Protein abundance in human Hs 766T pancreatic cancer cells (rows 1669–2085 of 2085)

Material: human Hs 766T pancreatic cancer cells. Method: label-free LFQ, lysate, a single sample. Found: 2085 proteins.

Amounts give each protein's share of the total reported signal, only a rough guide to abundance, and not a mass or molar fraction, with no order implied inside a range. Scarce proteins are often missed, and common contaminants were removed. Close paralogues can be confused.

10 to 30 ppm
Gene	Protein id	Protein name
AASDHPPT	Q9NRN7	L-aminoadipate-semialdehyde dehydrogenase-phosphopantetheinyl transferase
ABCD3	P28288	ATP-binding cassette sub-family D member 3
ABCF2	Q9UG63	ATP-binding cassette sub-family F member 2
ABCF3	Q9NUQ8	ATP-binding cassette sub-family F member 3
ABI1	Q8IZP0	Abl interactor 1
ACAA1	P09110	3-ketoacyl-CoA thiolase, peroxisomal
ACAP2/ACAP3	Q15057	Arf-GAP with coiled-coil, ANK repeat and PH domain-containing protein 2
ADAM10	O14672	Disintegrin and metalloproteinase domain-containing protein 10
ADAM9	Q13443	Disintegrin and metalloproteinase domain-containing protein 9
ADAMTS1	Q9UHI8	A disintegrin and metalloproteinase with thrombospondin motifs 1
ADPRS	Q9NX46	ADP-ribosylhydrolase ARH3
AGK	Q53H12	Acylglycerol kinase, mitochondrial
AGR2	O95994	Anterior gradient protein 2 homolog
AHNAK2	Q8IVF2	Protein AHNAK2
AIDA	Q96BJ3	Axin interactor, dorsalization-associated protein
ALCAM	Q13740	CD166 antigen
ALDH16A1	Q8IZ83	Aldehyde dehydrogenase family 16 member A1
ALDH1B1	P30837	Aldehyde dehydrogenase X, mitochondrial
AP2A2	O94973	AP-2 complex subunit alpha-2
AP3M1	Q9Y2T2	AP-3 complex subunit mu-1
AP3S1	Q92572	AP-3 complex subunit sigma-1
APOBEC3C	Q9NRW3	DNA dC->dU-editing enzyme APOBEC-3C
ARFIP1	P53367	Arfaptin-1
ARGLU1	Q9NWB6	Arginine and glutamate-rich protein 1
ARHGEF1	Q92888	Rho guanine nucleotide exchange factor 1
ARHGEF10	O15013	Rho guanine nucleotide exchange factor 10
ARHGEF2	Q92974	Rho guanine nucleotide exchange factor 2
ARHGEF7/ARHGEF6	Q14155	Rho guanine nucleotide exchange factor 7
ARL6IP5	O75915	PRA1 family protein 3
ARL8A	Q96BM9	ADP-ribosylation factor-like protein 8A
ARMT1	Q9H993	Damage-control phosphatase ARMT1
ARRB1	P49407	Beta-arrestin-1
ASPH	Q12797	Aspartyl/asparaginyl beta-hydroxylase
ATP2B4	P23634	Plasma membrane calcium-transporting ATPase 4
BCAR1/NEDD9	P56945	Breast cancer anti-estrogen resistance protein 1
BCL10	O95999	B-cell lymphoma/leukemia 10
BICD2	Q8TD16	Protein bicaudal D homolog 2
BMS1	Q14692	Ribosome biogenesis protein BMS1 homolog
BYSL	Q13895	Bystin
C11orf68	Q9H3H3	UPF0696 protein C11orf68
C12orf57	Q99622	Protein C10
CCDC25	Q86WR0	Coiled-coil domain-containing protein 25
CCN1	O00622	CCN family member 1
CD2BP2	O95400	CD2 antigen cytoplasmic tail-binding protein 2
CDC123	O75794	Translation initiation factor eIF2 assembly protein
CDC73	Q6P1J9	Parafibromin
CDH5	P33151	Cadherin-5
CDH6	P55285	Cadherin-6
CDK11B/CDK11A	P21127	Cyclin-dependent kinase 11B
CDK5	Q00535	Cyclin-dependent kinase 5
CEP170/CEP170P1	Q5SW79	Centrosomal protein of 170 kDa
CES2	O00748	Cocaine esterase
CFAP20	Q9Y6A4	Cilia- and flagella-associated protein 20
CHD4/CHD5/CHD3	Q14839	Chromodomain-helicase-DNA-binding protein 4
CHM	P24386	Rab proteins geranylgeranyltransferase component A 1
CIAO2B	Q9Y3D0	Cytosolic iron-sulfur assembly component 2B
CISD1	Q9NZ45	CDGSH iron-sulfur domain-containing protein 1
CLDN11	O75508	Claudin-11
CLIP1	P30622	CAP-Gly domain-containing linker protein 1
CLPX	O76031	ATP-dependent clpX-like chaperone, mitochondrial
CLTA	P09496	Clathrin light chain A
CMIP	Q8IY22	C-Maf-inducing protein
COG3	Q96JB2	Conserved oligomeric Golgi complex subunit 3
COG4	Q9H9E3	Conserved oligomeric Golgi complex subunit 4
COLGALT1	Q8NBJ5	Procollagen galactosyltransferase 1
COMT	P21964	Catechol O-methyltransferase
COPG2	Q9UBF2	Coatomer subunit gamma-2
COPS5	Q92905	COP9 signalosome complex subunit 5
CORO1A	P31146	Coronin-1A
CRELD2	Q6UXH1	Protein disulfide isomerase CRELD2
CSPG4	Q6UVK1	Chondroitin sulfate proteoglycan 4
CSTF1	Q05048	Cleavage stimulation factor subunit 1
CSTF3	Q12996	Cleavage stimulation factor subunit 3
CTNNBL1	Q8WYA6	Beta-catenin-like protein 1
CTSL	P07711	Procathepsin L
CTTNBP2NL	Q9P2B4	CTTNBP2 N-terminal-like protein
CUL1	Q13616	Cullin-1
CUL3	Q13618	Cullin-3
CWC15	Q9P013	Spliceosome-associated protein CWC15 homolog
CYCS	P99999	Cytochrome c
CZIB	Q9NWV4	CXXC motif containing zinc binding protein
DARS2	Q6PI48	Aspartate--tRNA ligase, mitochondrial
DCAF7	P61962	DDB1- and CUL4-associated factor 7
DCTN5	Q9BTE1	Dynactin subunit 5
DDAH2	O95865	Putative hydrolase DDAH2
DDX24	Q9GZR7	ATP-dependent RNA helicase DDX24
DDX47	Q9H0S4	Probable ATP-dependent RNA helicase DDX47
DDX50	Q9BQ39	ATP-dependent RNA helicase DDX50
DHX36	Q9H2U1	ATP-dependent DNA/RNA helicase DHX36
DHX38	Q92620	Pre-mRNA-splicing factor ATP-dependent RNA helicase PRP16
DNAJC11	Q9NVH1	DnaJ homolog subfamily C member 11
DNAJC13	O75165	DnaJ homolog subfamily C member 13
DNASE1L1	P49184	Deoxyribonuclease-1-like 1
DNTTIP2	Q5QJE6	Deoxynucleotidyltransferase terminal-interacting protein 2
DPCD	Q9BVM2	Protein DPCD
DPP4	P27487	Dipeptidyl peptidase 4
DUSP4	Q13115	Dual specificity protein phosphatase 4
DYNC1LI2	O43237	Cytoplasmic dynein 1 light intermediate chain 2
EEA1	Q15075	Early endosome antigen 1
EIF2B2	P49770	Translation initiation factor eIF2B subunit beta
EIF2B5	Q13144	Translation initiation factor eIF2B subunit epsilon
ELAC2	Q9BQ52	Zinc phosphodiesterase ELAC protein 2
EMC2	Q15006	ER membrane protein complex subunit 2
EMC8	O43402	ER membrane protein complex subunit 8
ENOPH1	Q9UHY7	Enolase-phosphatase E1
EPS15	P42566	Epidermal growth factor receptor substrate 15
EPS15L1	Q9UBC2	Epidermal growth factor receptor substrate 15-like 1
ERAP1	Q9NZ08	Endoplasmic reticulum aminopeptidase 1
ERGIC3	Q9Y282	Endoplasmic reticulum-Golgi intermediate compartment protein 3
ERLIN1	O75477	Erlin-1
ESYT1	Q9BSJ8	Extended synaptotagmin-1
EXOC1	Q9NV70	Exocyst complex component 1
EXOSC9	Q06265	Exosome complex component RRP45
F3	P13726	Tissue factor
FAF2	Q96CS3	FAS-associated factor 2
FAM114A1	Q8IWE2	Protein NOXP20
FBXO7	Q9Y3I1	F-box only protein 7
FLOT2	Q14254	Flotillin-2
FMR1	Q06787	Fragile X messenger ribonucleoprotein 1
FNTA	P49354	Protein farnesyltransferase/geranylgeranyltransferase type-1 subunit alpha
FOSL1	P15407	Fos-related antigen 1
GALE	Q14376	UDP-glucose 4-epimerase
GALNT2	Q10471	Polypeptide N-acetylgalactosaminyltransferase 2
GBE1	Q04446	1,4-alpha-glucan-branching enzyme
GBF1	Q92538	Golgi-specific brefeldin A-resistance guanine nucleotide exchange factor 1
GCLC	P48506	Glutamate--cysteine ligase catalytic subunit
GIMAP4	Q9NUV9	GTPase IMAP family member 4
GLG1	Q92896	Golgi apparatus protein 1
GMPPA	Q96IJ6	Mannose-1-phosphate guanylyltransferase regulatory subunit alpha
GNAQ	P50148	Guanine nucleotide-binding protein G(q) subunit alpha
GNE	Q9Y223	Bifunctional UDP-N-acetylglucosamine 2-epimerase/N-acetylmannosamine kinase
GNL1	P36915	Guanine nucleotide-binding protein-like 1
GNS	P15586	N-acetylglucosamine-6-sulfatase
GPKOW	Q92917	G-patch domain and KOW motifs-containing protein
GRIPAP1	Q4V328	GRIP1-associated protein 1
GYS1	P13807	Glycogen [starch] synthase, muscle
HBS1L	Q9Y450	HBS1-like protein
HIGD1A	Q9Y241	HIG1 domain family member 1A, mitochondrial
HMOX2	P30519	Heme oxygenase 2
HSPA14	Q0VDF9	Heat shock 70 kDa protein 14
HSPBP1	Q9NZL4	Hsp70-binding protein 1
HTATSF1	O43719	17S U2 SnRNP complex component HTATSF1
IDH3B	O43837	Isocitrate dehydrogenase [NAD] subunit beta, mitochondrial
IDI1/IDI2	Q13907	Isopentenyl-diphosphate Delta-isomerase 1
IFIT5	Q13325	Interferon-induced protein with tetratricopeptide repeats 5
IK	Q13123	Protein Red
IKBIP	Q70UQ0	Inhibitor of nuclear factor kappa-B kinase-interacting protein
ILK	Q13418	Scaffold protein ILK
ILKAP	Q9H0C8	Integrin-linked kinase-associated serine/threonine phosphatase 2C
IMPDH1	P20839	Inosine-5'-monophosphate dehydrogenase 1
INTS11	Q5TA45	Integrator complex subunit 11
INTS3	Q68E01	Integrator complex subunit 3
ISOC1	Q96CN7	Isochorismatase domain-containing protein 1
ITCH/WWP1	Q96J02	E3 ubiquitin-protein ligase Itchy homolog
IVD	P26440	Isovaleryl-CoA dehydrogenase, mitochondrial
IWS1	Q96ST2	Protein IWS1 homolog
KCMF1	Q9P0J7	E3 ubiquitin-protein ligase KCMF1
KIAA1671	Q9BY89	Uncharacterized protein KIAA1671
KLC2	Q9H0B6	Kinesin light chain 2
LAMA5	O15230	Laminin subunit alpha-5
LAMB1	P07942	Laminin subunit beta-1
LETM1	O95202	Mitochondrial proton/calcium exchanger protein
LRRC40	Q9H9A6	Leucine-rich repeat-containing protein 40
LRRC8A	Q8IWT6	Volume-regulated anion channel subunit LRRC8A
LSM12	Q3MHD2	Protein LSM12
LUM	P51884	Lumican
LYAR	Q9NX58	Cell growth-regulating nucleolar protein
MAP2	P11137	Microtubule-associated protein 2
MAP4K4/MINK1	O95819	Mitogen-activated protein kinase kinase kinase kinase 4
MCTS1	Q9ULC4	Malignant T-cell-amplified sequence 1
MEMO1	Q9Y316	Protein MEMO1
MESD	Q14696	LRP chaperone MESD
METAP2	P50579	Methionine aminopeptidase 2
MGP	P08493	Matrix Gla protein
MMS19	Q96T76	MMS19 nucleotide excision repair protein homolog
MOB1A	Q9H8S9	MOB kinase activator 1A
MPRIP	Q6WCQ1	Myosin phosphatase Rho-interacting protein
MRI1	Q9BV20	Methylthioribose-1-phosphate isomerase
MRPL40	Q9NQ50	Large ribosomal subunit protein mL40
MRPL44	Q9H9J2	Large ribosomal subunit protein mL44
MRPL50	Q8N5N7	Large ribosomal subunit protein mL50
MRPS18B	Q9Y676	Small ribosomal subunit protein mS40
MRPS23	Q9Y3D9	Small ribosomal subunit protein mS23
MRPS27	Q92552	Small ribosomal subunit protein mS27
MRPS28	Q9Y2Q9	Small ribosomal subunit protein bS1m
MRPS34	P82930	Small ribosomal subunit protein mS34
MRPS5	P82675	Small ribosomal subunit protein uS5m
MRPS9	P82933	Small ribosomal subunit protein uS9m
MSH6	P52701	DNA mismatch repair protein Msh6
MTA2	O94776	Metastasis-associated protein MTA2
MTRR	Q9UBK8	Methionine synthase reductase
NAPRT	Q6XQN6	Nicotinate phosphoribosyltransferase
NCOA5	Q9HCD5	Nuclear receptor coactivator 5
NDE1/NDEL1	Q9NXR1	Nuclear distribution protein nudE homolog 1
NDUFA10	O95299	NADH dehydrogenase [ubiquinone] 1 alpha subcomplex subunit 10, mitochondrial
NDUFA6	P56556	NADH dehydrogenase [ubiquinone] 1 alpha subcomplex subunit 6
NDUFA8	P51970	NADH dehydrogenase [ubiquinone] 1 alpha subcomplex subunit 8
NDUFAF2	Q8N183	NADH dehydrogenase [ubiquinone] 1 alpha subcomplex assembly factor 2
NDUFB11	Q9NX14	NADH dehydrogenase [ubiquinone] 1 beta subcomplex subunit 11, mitochondrial
NDUFS6	O75380	NADH dehydrogenase [ubiquinone] iron-sulfur protein 6, mitochondrial
NDUFV2	P19404	NADH dehydrogenase [ubiquinone] flavoprotein 2, mitochondrial
NECAP2	Q9NVZ3	Adaptin ear-binding coat-associated protein 2
NELFB	Q8WX92	Negative elongation factor B
NFATC2	Q13469	Nuclear factor of activated T-cells, cytoplasmic 2
NFKB1	P19838	Nuclear factor NF-kappa-B p105 subunit
NGEF	Q8N5V2	Ephexin-1
NIF3L1	Q9GZT8	NIF3-like protein 1
NOL6	Q9H6R4	Nucleolar protein 6
NPTN	Q9Y639	Neuroplastin
NRBP1	Q9UHY1	Nuclear receptor-binding protein
NSDHL	Q15738	Sterol-4-alpha-carboxylate 3-dehydrogenase, decarboxylating
NSF	P46459	Vesicle-fusing ATPase
NT5DC1	Q5TFE4	5'-nucleotidase domain-containing protein 1
NTMT1	Q9BV86	N-terminal Xaa-Pro-Lys N-methyltransferase 1
NUDT15	Q9NV35	Nucleotide triphosphate diphosphatase NUDT15
NUDT2	P50583	Bis(5'-nucleosyl)-tetraphosphatase [asymmetrical]
NUP107	P57740	Nuclear pore complex protein Nup107
NUP153	P49790	Nuclear pore complex protein Nup153
NUP35	Q8NFH5	Nucleoporin NUP35
NUP58	Q9BVL2	Nucleoporin p58/p45
OAS2	P29728	2'-5'-oligoadenylate synthase 2
OCIAD1	Q9NX40	OCIA domain-containing protein 1
OGFOD1	Q8N543	Prolyl 3-hydroxylase OGFOD1
OSBP/OSBP2	P22059	Oxysterol-binding protein 1
OTULIN	Q96BN8	Ubiquitin thioesterase otulin
PALS2	Q9NZW5	Protein PALS2
PCYT2	Q99447	Ethanolamine-phosphate cytidylyltransferase
PDE12	Q6L8Q7	2',5'-phosphodiesterase 12
PDS5A/PDS5B	Q29RF7	Sister chromatid cohesion protein PDS5 homolog A
PEF1	Q9UBV8	Peflin
PEX19	P40855	Peroxisomal biogenesis factor 19
PIN1/PIN1P1	Q13526	Peptidyl-prolyl cis-trans isomerase NIMA-interacting 1
PIN4	Q9Y237	Peptidyl-prolyl cis-trans isomerase NIMA-interacting 4
PLEK2	Q9NYT0	Pleckstrin-2
PLK1	P53350	Serine/threonine-protein kinase PLK1
PLOD3	O60568	Multifunctional procollagen lysine hydroxylase and glycosyltransferase LH3
PMM2/PMM1	O15305	Phosphomannomutase 2
PMVK	Q15126	Phosphomevalonate kinase
PNN	Q9H307	Pinin
PNPO	Q9NVS9	Pyridoxine-5'-phosphate oxidase
POLA2	Q14181	DNA polymerase alpha subunit B
POLD1	P28340	DNA polymerase delta catalytic subunit
POLDIP3	Q9BY77	Polymerase delta-interacting protein 3
POLE3	Q9NRF9	DNA polymerase epsilon subunit 3
POLR2C	P19387	DNA-directed RNA polymerase II subunit RPB3
POLR2M	Q6EEV4	DNA-directed RNA polymerase II subunit GRINL1A, isoforms 4/5
PPIG	Q13427	Peptidyl-prolyl cis-trans isomerase G
PPP1R13L	Q8WUF5	RelA-associated inhibitor
PPP1R2/PPP1R2B	P41236	Protein phosphatase inhibitor 2
PPP2CB	P62714	Serine/threonine-protein phosphatase 2A catalytic subunit beta isoform
PPP2R5C/PPP2R5B	Q13362	Serine/threonine-protein phosphatase 2A 56 kDa regulatory subunit gamma isoform
PPP4R3A	Q6IN85	Serine/threonine-protein phosphatase 4 regulatory subunit 3A
PPT1	P50897	Palmitoyl-protein thioesterase 1
PRKCA/PRKCB	P17252	Protein kinase C alpha type
PRRC2C	Q9Y520	Protein PRRC2C
PTCD3	Q96EY7	Small ribosomal subunit protein mS39
PTK2	Q05397	Focal adhesion kinase 1
PTPN12	Q05209	Tyrosine-protein phosphatase non-receptor type 12
PUM1	Q14671	Pumilio homolog 1
PUM3	Q15397	Pumilio homolog 3
PUS7	Q96PZ0	Pseudouridylate synthase 7 homolog
PWP2	Q15269	Periodic tryptophan protein 2 homolog
PYCR1	P32322	Pyrroline-5-carboxylate reductase 1, mitochondrial
RAB18	Q9NP72	Ras-related protein Rab-18
RAB5A	P20339	Ras-related protein Rab-5A
RAB8A/RAB3B/RAB3C	P61006	Ras-related protein Rab-8A
RABGAP1/RABGAP1L	Q9Y3P9	Rab GTPase-activating protein 1
RABGAP1L	Q5R372	Rab GTPase-activating protein 1-like
RAD21/RAD21L1	O60216	Double-strand-break repair protein rad21 homolog
RANBP3	Q9H6Z4	Ran-binding protein 3
RBM22	Q9NW64	Pre-mRNA-splicing factor RBM22
RBM26	Q5T8P6	RNA-binding protein 26
RIGI	O95786	Antiviral innate immune response receptor RIG-I
RNASEH2C	Q8TDP1	Ribonuclease H2 subunit C
RNPS1	Q15287	RNA-binding protein with serine-rich domain 1
ROCK2	O75116	Rho-associated protein kinase 2
RPF2	Q9H7B2	Ribosome production factor 2 homolog
RRAGC/RRAGD	Q9HB90	Ras-related GTP-binding protein C
RRP1B	Q14684	Ribosomal RNA processing protein 1 homolog B
RTCA	O00442	RNA 3'-terminal phosphate cyclase
SART3	Q15020	Spliceosome associated factor 3, U4/U6 recycling protein
SCARB2	Q14108	Lysosome membrane protein 2
SCRIB	Q14160	Protein scribble homolog
SCYL1	Q96KG9	N-terminal kinase-like protein
SEC14L2/SEC14L3	O76054	SEC14-like protein 2
SEC23IP	Q9Y6Y8	SEC23-interacting protein
SEC24A	O95486	Protein transport protein Sec24A
SEC24D	O94855	Protein transport protein Sec24D
SEH1L	Q96EE3	Nucleoporin SEH1
SEPHS1	P49903	Selenide, water dikinase 1
SEPTIN10	Q9P0V9	Septin-10
SERPINB8/SERPINI2	P50452	Serpin B8
SHC1	P29353	SHC-transforming protein 1
SLC1A4	P43007	Neutral amino acid transporter A
SLC25A10	Q9UBX3	Mitochondrial dicarboxylate carrier
SLC35B2	Q8TB61	Adenosine 3'-phospho 5'-phosphosulfate transporter 1
SLC39A14	Q15043	Metal cation symporter ZIP14
SNTB2	Q13425	Beta-2-syntrophin
SNX5	Q9Y5X3	Sorting nexin-5
SORBS3	O60504	Vinexin
SP100/SP140L	P23497	Nuclear autoantigen Sp-100
SPAG7	O75391	Sperm-associated antigen 7
SPC24	Q8NBT2	Kinetochore protein Spc24
SPC25	Q9HBM1	Kinetochore protein Spc25
SPON1	Q9HCB6	Spondin-1
SRA1	Q9HD15	Steroid receptor RNA activator 1
SRP54	P61011	Signal recognition particle subunit SRP54
STK10	O94804	Serine/threonine-protein kinase 10
STK26	Q9P289	Serine/threonine-protein kinase 26
STT3A	P46977	Dolichyl-diphosphooligosaccharide--protein glycosyltransferase subunit STT3A
STXBP3	O00186	Syntaxin-binding protein 3
SULF1	Q8IWU6	Extracellular sulfatase Sulf-1
SUPT5H	O00267	Transcription elongation factor SPT5
TATDN1	Q6P1N9	Deoxyribonuclease TATDN1
TAX1BP1	Q86VP1	Tax1-binding protein 1
TBC1D4	O60343	TBC1 domain family member 4
TIMM9	Q9Y5J7	Mitochondrial import inner membrane translocase subunit Tim9
TINAGL1	Q9GZM7	Tubulointerstitial nephritis antigen-like
TK1	P04183	Thymidine kinase, cytosolic
TM9SF4	Q92544	Transmembrane 9 superfamily member 4
TMEM43	Q9BTV4	Transmembrane protein 43
TOMM5	Q8N4H5	Mitochondrial import receptor subunit TOM5 homolog
TOMM6	Q96B49	Mitochondrial import receptor subunit TOM6 homolog
TP53BP1	Q12888	TP53-binding protein 1
TPP1	O14773	Tripeptidyl-peptidase 1
TPX2	Q9ULW0	Targeting protein for Xklp2
TRAPPC3	O43617	Trafficking protein particle complex subunit 3
TRIP10	Q15642	Cdc42-interacting protein 4
TRIR	Q9BQ61	Telomerase RNA component interacting RNase
TRMT61A	Q96FX7	tRNA (adenine(58)-N(1))-methyltransferase catalytic subunit TRMT61A
TSFM	P43897	Elongation factor Ts, mitochondrial
TSPAN6	O43657	Tetraspanin-6
TSPAN8	P19075	Tetraspanin-8
TSR1	Q2NL82	Pre-rRNA-processing protein TSR1 homolog
TXNDC9	O14530	Thioredoxin domain-containing protein 9
TYMS	P04818	Thymidylate synthase
U2SURP	O15042	U2 snRNP-associated SURP motif-containing protein
UBAP2	Q5T6F2	Ubiquitin-associated protein 2
UBE2H	P62256	Ubiquitin-conjugating enzyme E2 H
UBE3C	Q15386	Ubiquitin-protein ligase E3C
UBL5	Q9BZL1	Ubiquitin-like protein 5
UBLCP1	Q8WVY7	Ubiquitin-like domain-containing CTD phosphatase 1
UBTF	P17480	Nucleolar transcription factor 1
UCK2	Q9BZX2	Uridine-cytidine kinase 2
UQCR10	Q9UDW1	Cytochrome b-c1 complex subunit 9
UQCRQ	O14949	Cytochrome b-c1 complex subunit 8
USP15	Q9Y4E8	Ubiquitin carboxyl-terminal hydrolase 15
USP39	Q53GS9	Ubiquitin carboxyl-terminal hydrolase 39
VPS26B	Q4G0F5	Vacuolar protein sorting-associated protein 26B
VPS28	Q9UK41	Vacuolar protein sorting-associated protein 28 homolog
WASHC2C/WASHC2A	Q9Y4E1	WASH complex subunit 2C
WDFY1	Q8IWB7	WD repeat and FYVE domain-containing protein 1
WDR26	Q9H7D7	WD repeat-containing protein 26
WDR3	Q9UNX4	WD repeat-containing protein 3
WDR4	P57081	tRNA (guanine-N(7)-)-methyltransferase non-catalytic subunit WDR4
WDR5	P61964	WD repeat-containing protein 5
XPO4	Q9C0E2	Exportin-4
XRCC1	P18887	DNA repair protein XRCC1
YKT6	O15498	Synaptobrevin homolog YKT6
ZC3H15	Q8WU90	Zinc finger CCCH domain-containing protein 15
ZFR	Q96KR1	Zinc finger RNA-binding protein
ZNF622	Q969S3	Cytoplasmic 60S subunit biogenesis factor ZNF622
ZW10	O43264	Centromere/kinetochore protein zw10 homolog

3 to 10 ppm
Gene	Protein id	Description
CFI	P05156	Complement factor I
COG1	Q8WTW3	Conserved oligomeric Golgi complex subunit 1
COG5	Q9UP83	Conserved oligomeric Golgi complex subunit 5
COL1A1	P02452	Collagen alpha-1(I) chain
CRLF3	Q8IUI8	Cytokine receptor-like factor 3
CWF19L1	Q69YN2	CWF19-like protein 1
CYP2S1	Q96SQ9	Cytochrome P450 2S1
DHX29	Q7Z478	ATP-dependent RNA helicase DHX29
DNAJC21	Q5F1R6	DnaJ homolog subfamily C member 21
EIF4G3	O43432	Eukaryotic translation initiation factor 4 gamma 3
ENG	P17813	Endoglin
EPB41L2	O43491	Band 4.1-like protein 2
FKBP7	Q9Y680	Peptidyl-prolyl cis-trans isomerase FKBP7
FLAD1	Q8NFF5	FAD synthase
FN1	P02751	Fibronectin
GID8	Q9NWU2	Glucose-induced degradation protein 8 homolog
GNA11/GNA14	P29992	Guanine nucleotide-binding protein subunit alpha-11
GOLIM4	O00461	Golgi integral membrane protein 4
LPP	Q93052	Lipoma-preferred partner
MBD3	O95983	Methyl-CpG-binding domain protein 3
MICALL1/MICALL2	Q8N3F8	MICAL-like protein 1
MOCS3	O95396	Adenylyltransferase and sulfurtransferase MOCS3
MRPS30	Q9NP92	Large ribosomal subunit protein mL65
MSTO1	Q9BUK6	Protein misato homolog 1
MTPAP	Q9NVV4	Poly(A) RNA polymerase, mitochondrial
NCOA3	Q9Y6Q9	Nuclear receptor coactivator 3
NDUFB9	Q9Y6M9	NADH dehydrogenase [ubiquinone] 1 beta subcomplex subunit 9
NR3C1	P04150	Glucocorticoid receptor
PLXNB2/PLXNC1/PLXND1/…	O15031	Plexin-B2
PPFIA1	Q13136	Liprin-alpha-1
RBFOX2	O43251	RNA binding protein fox-1 homolog 2
RELCH	Q9P260	RAB11-binding protein RELCH
RIPOR1	Q6ZS17	Rho family-interacting cell polarization regulator 1
RNF114	Q9Y508	E3 ubiquitin-protein ligase RNF114
RPS6KA5/RPS6KA4	O75582	Ribosomal protein S6 kinase alpha-5
SETD7	Q8WTS6	Histone-lysine N-methyltransferase SETD7
SH3BP4	Q9P0V3	SH3 domain-binding protein 4
SHOC2	Q9UQ13	Leucine-rich repeat protein SHOC-2
SLC25A13	Q9UJS0	Electrogenic aspartate/glutamate antiporter SLC25A13, mitochondrial
SMN1	Q16637	Survival motor neuron protein
SSNA1	O43805	Microtubule nucleation factor SSNA1
STK3	Q13188	Serine/threonine-protein kinase 3
STXBP1	P61764	Syntaxin-binding protein 1
TCAF1	Q9Y4C2	TRPM8 channel-associated factor 1
TCEAL4	Q96EI5	Transcription elongation factor A protein-like 4
TM9SF1	O15321	Transmembrane 9 superfamily member 1
TOE1	Q96GM8	Target of EGR1 protein 1
TPRKB	Q9Y3C4	EKC/KEOPS complex subunit TPRKB
TUBGCP2	Q9BSJ2	Gamma-tubulin complex component 2
TUBGCP3	Q96CW5	Gamma-tubulin complex component 3
UBE2Q1	Q7Z7E8	Ubiquitin-conjugating enzyme E2 Q1
UTP4	Q969X6	U3 small nucleolar RNA-associated protein 4 homolog
ZMYM3	Q14202	Zinc finger MYM-type protein 3

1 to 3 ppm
Gene name	Accession	Protein name
CD70	P32970	CD70 antigen